== CYP71B26 (Cytochrome P450 71B26) in Arabidopsis thaliana ==

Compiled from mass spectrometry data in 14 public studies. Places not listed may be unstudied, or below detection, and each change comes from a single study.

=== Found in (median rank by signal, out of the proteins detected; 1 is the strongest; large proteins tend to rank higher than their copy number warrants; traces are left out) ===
• seed — rank 1900 of 7800 (1 study)
• leaf — rank 2300 of 3700 (1 study)
• whole plant — rank 3100 of 6500 (3 studies, 1800 to 5600)
• root — rank 3200 of 6200 (4 studies, 1600 to 3500)

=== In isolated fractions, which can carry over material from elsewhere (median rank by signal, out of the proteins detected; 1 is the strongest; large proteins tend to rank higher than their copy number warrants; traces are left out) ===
• leaf, membranes — rank 420 of 1500 (1 study)
• seed, polysomes — rank 1300 of 5300 (1 study)
• seed, monosomes — rank 1800 of 6300 (1 study)

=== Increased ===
• 150 mM NaCl for 2 days vs untreated, in Col-0 [seedlings of Arabidopsis thaliana Col-0]: quantified only in Col-0 salt (n=3)
• var1-1 mutant vs wild type, under cold stress at 12 °C [whole Arabidopsis thaliana plants]: 2.5x (n=3)
• carbon starvation vs control with carbon, in atg7 knockout [Arabidopsis thaliana plants]: 1.8x (n=4)

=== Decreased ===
• imbibed (48 h) vs after-ripened seeds, monosomal fraction [seeds of Arabidopsis thaliana accession Col-0]: 5.9x (n=3)
• Cvi-0 vs Col-0, imbibed seeds, polysomal fraction [seeds of Arabidopsis thaliana accession Cvi-0 vs seeds of Arabidopsis thaliana accession Col-0]: 2.5x (n=3)
• carbon starvation vs control with carbon [Arabidopsis thaliana Col-0 plants]: 3.5x (n=4)

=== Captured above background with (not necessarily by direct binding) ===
• AHA-labelled click enrichment vs no-AHA control [click-enriched newly synthesized proteins from Arabidopsis thaliana seedlings]: 2.9x (n=4)